# Pseudomonas aeruginosa PA14_21010, Putative FAD-dependent monooxygenase [A0A0H2ZE06]

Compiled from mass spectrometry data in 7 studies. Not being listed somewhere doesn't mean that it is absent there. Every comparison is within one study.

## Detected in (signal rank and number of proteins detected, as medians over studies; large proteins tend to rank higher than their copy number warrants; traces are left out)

- pellicle biofilm — rank 510 of 1800 (1 study)
- cultured cells — rank 1200 of 2600 (6 studies, 190 to 2900)

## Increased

- 6 h vs 1 h of growth — Pseudomonas aeruginosa PA14 liquid cultures — 1.6x (n=4)

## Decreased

- 10 µM calprotectin vs untreated — Pseudomonas aeruginosa PA14 cells grown in metal-replete chemically defined medium — 1.5x (n=5)
- 24 h carbon starvation (after nitrogen starvation) vs 48 h nitrogen starvation — Pseudomonas aeruginosa UCBPP-PA14 cells in MOPS minimal medium — 13x (n=4)
- nutrient-replete growth vs 48 h nitrogen starvation — Pseudomonas aeruginosa UCBPP-PA14 cells in MOPS minimal medium — 6.9x (n=4)